Title: Felis catus GM2A, Ganglioside GM2 activator [M3WHT1]

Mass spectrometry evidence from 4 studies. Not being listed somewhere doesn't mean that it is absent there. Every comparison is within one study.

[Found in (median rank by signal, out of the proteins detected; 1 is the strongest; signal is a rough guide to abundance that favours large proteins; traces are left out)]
* urine [#31 of 200 (1 study)]
* connective tissue [#680 of 1800 (1 study)]
* blood serum [#760 of 1600 (1 study)]
* oocytes [#1200 of 3200 (1 study)]